Escherichia coli cysS (Cysteine--tRNA ligase) [P21888]

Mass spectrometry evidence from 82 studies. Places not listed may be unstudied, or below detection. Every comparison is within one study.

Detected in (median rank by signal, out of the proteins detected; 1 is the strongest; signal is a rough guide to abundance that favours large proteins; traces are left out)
* cultured cells (Escherichia coli with Escherichia virus T7) — no. 220 of 2700 (1 study)
* cultured cells — no. 420 of 1600 (70 studies, middle half 310 to 510)
* cultured cells (Escherichia coli with Piromyces finnis) — no. 430 of 1600 (1 study)
* adhered cells — no. 400 of 1000 (1 study)
* biofilm — no. 610 of 2100 (2 studies, 330 to 890)
* cultured cells (Escherichia coli with Eggerthella lenta) — no. 520 of 1300 (1 study)
* cultured cells (Escherichia coli with Escherichia phage hildybeyeler) — no. 700 of 2400 (1 study)
* SNU-C5 cells (Homo sapiens with Escherichia coli) — no. 6100 of 9100 (1 study)

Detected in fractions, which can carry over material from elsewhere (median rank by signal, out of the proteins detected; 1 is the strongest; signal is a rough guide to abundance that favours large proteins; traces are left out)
* cultured cells, 20S particles — no. 280 of 1100 (1 study)
* cultured cells, soluble fraction — no. 370 of 2100 (1 study)
* culture medium (Escherichia phage lambda with Escherichia coli) — no. 370 of 1500 (1 study)

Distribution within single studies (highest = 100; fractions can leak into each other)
* fractions of cultured cells: membrane vesicles 100, membrane vesicles, gradient fraction 8 98, membrane vesicles, gradient fraction 11 88, membrane vesicles, gradient fraction 10 83, down to membrane vesicles, gradient fraction 3 45
* fractions of cultured cells: Tris-soluble fraction 100

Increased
* Escherichia coli K-12 cells growing in LB; 90 min outgrowth vs stationary phase (0 min): 1.6-fold (n=2)
* Escherichia coli K-12 DH5α cells grown in M9LB medium; exponential phase vs lag phase: 1.5-fold (n=3)
* OOPS interphase (protein-RNA adducts) from UV-cross-linked Escherichia coli K-12 DH5α cells grown in M9LB medium; exponential phase vs lag phase: 1.8-fold (n=3)
* human SNU-C5 colorectal cancer cells; EPEC-0 infection (2 h) vs uninfected: 4.3-fold (n=2)
* human SNU-C5 colorectal cancer cells; EPEC-1 infection (2 h) vs uninfected: 21-fold (n=2)
* human SNU-C5 colorectal cancer cells; EPEC-2 infection (2 h) vs uninfected: 16-fold (n=2)
* human SNU-C5 colorectal cancer cells; EPEC-1 TirAA infection (2 h) vs uninfected: 26-fold (n=2)

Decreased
* Escherichia coli W3110 Δrha cells carrying a rhamnose-inducible expression vector, grown in LB; periplasmic hGH production (DsbA signal peptide) vs empty vector: quantified only in empty vector (n=3)
* Escherichia coli W3110 Δrha cells carrying a rhamnose-inducible expression vector, grown in LB; periplasmic hGH production (Hbp signal peptide) vs empty vector: 2.1-fold (n=3)
* Escherichia coli W3110 Δrha cells carrying a rhamnose-inducible expression vector, grown in LB; periplasmic hGH production (OmpA signal peptide) vs empty vector: 1.6-fold (n=3)

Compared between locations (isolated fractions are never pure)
* Escherichia coli K-12 MG1655 cells grown in LB to early stationary phase; Tris/Triton X-100-soluble fraction vs Tris-soluble fraction: quantified only in Tris-soluble (n=3)